Plasmodium falciparum PF3D7_1363400 (Polyubiquitin binding protein, putative)

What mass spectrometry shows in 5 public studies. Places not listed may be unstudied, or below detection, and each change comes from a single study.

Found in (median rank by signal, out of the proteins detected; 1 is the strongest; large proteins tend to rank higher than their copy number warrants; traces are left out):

* stage V gametocytes | no. 670 of 2300 (1 study)
* cultured cells | no. 1100 of 3800 (2 studies, 760 to 1400)
* asexual blood stage (Plasmodium falciparum with Homo sapiens) | no. 1400 of 5900 (1 study)
* gametocytes | no. 1200 of 3500 (2 studies, 490 to 1800)